**SCO1147 (ABC transporter transmembrane subunit) in Streptomyces coelicolor**

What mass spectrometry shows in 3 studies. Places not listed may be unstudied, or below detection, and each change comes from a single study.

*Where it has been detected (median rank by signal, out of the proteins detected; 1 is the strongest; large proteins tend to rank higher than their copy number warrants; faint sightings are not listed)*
• cultured cells: rank 1000 of 1800 (1 study)

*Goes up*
• Streptomyces coelicolor colonies grown on SFM agar; strain 2H1I vs wild type: 2.4× (n=3)
• Streptomyces coelicolor colonies grown on SFM agar; strain 9H1A vs wild type: 2.4× (n=3)
• 70S ribosome fractions from wild-type Streptomyces coelicolor A3(2) cells; tetracycline (0.25 µg/ml, 2 h) vs untreated, in wild type: quantified only in WT tetracycline (n=4)

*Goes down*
• 70S ribosome fractions from Streptomyces coelicolor A3(2) wblC deletion mutant cells vs 70S ribosome fractions from wild-type Streptomyces coelicolor A3(2) cells; wblC deletion vs wild type, both treated with tetracycline: quantified only in WT tetracycline (n=4)